**PFD0985w AP2/ERF domain-containing protein PFD0985w in Plasmodium falciparum**

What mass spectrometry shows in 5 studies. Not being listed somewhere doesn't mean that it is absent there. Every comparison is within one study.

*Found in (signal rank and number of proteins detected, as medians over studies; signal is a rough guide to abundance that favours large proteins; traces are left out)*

- cultured cells: no. 1500 of 3800 (2 studies, 1400 to 1600)
- gametocytes: no. 1600 of 4300 (1 study)
- asexual blood stage (Plasmodium falciparum with Homo sapiens): no. 2000 of 5900 (1 study)

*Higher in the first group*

- Plasmodium falciparum IGP2 gametocytes in cultured human red blood cells | DPL deletion vs wild type, day 9 | 1.7x (n=4)

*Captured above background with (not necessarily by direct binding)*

- GFP-trap pull-downs from nuclear extract of mixed-stage asexual Plasmodium falciparum 3D7 parasites | PHD2-GFP pull-down vs control beads | 2.1x (n=4)
- GFP-trap pull-downs from nuclear extract of mixed-stage asexual Plasmodium falciparum 3D7 parasites | PF3D7_0306100-GFP pull-down vs control beads | 2.9x (n=4)
- streptavidin pull-downs from Plasmodium falciparum PfPhIL1-BirA-GFP blood-stage parasites vs streptavidin pull-downs from Plasmodium falciparum 3D7 blood-stage parasites | PhIL1-BirA-GFP with biotin vs wild-type 3D7 with biotin | 3x (n=2)